**spn1 (Septin homolog spn1), Schizosaccharomyces pombe [O36023]**

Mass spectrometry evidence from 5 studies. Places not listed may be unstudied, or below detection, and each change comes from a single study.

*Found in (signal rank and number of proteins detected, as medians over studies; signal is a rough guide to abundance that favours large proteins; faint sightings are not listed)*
cultured cells; no. 1000 of 2400 (4 studies, 790 to 1300)

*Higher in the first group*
phosphate-free medium for 8 h vs before starvation — Schizosaccharomyces pombe whole-cell lysates — 1.6-fold
phosphate-free medium for 12 h vs before starvation — Schizosaccharomyces pombe whole-cell lysates — 1.8-fold
phosphate-free medium for 24 h vs before starvation — Schizosaccharomyces pombe whole-cell lysates — 2.2-fold